**Q8SD05 PHIKZ157, Pseudomonas phage phiKZ**

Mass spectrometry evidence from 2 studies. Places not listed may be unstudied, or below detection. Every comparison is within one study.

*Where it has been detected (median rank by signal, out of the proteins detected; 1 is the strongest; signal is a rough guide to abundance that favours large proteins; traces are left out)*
- cultured cells (Pseudomonas aeruginosa with Pseudomonas phage phiKZ); no. 880 of 3000 (2 studies, 430 to 1300)
- cultured cells; no. 2200 of 3300 (1 study)

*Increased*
- phiKZ infection (5 min) vs uninfected, without Juk — Pseudomonas aeruginosa cells grown in culture — 4.8× (n=3)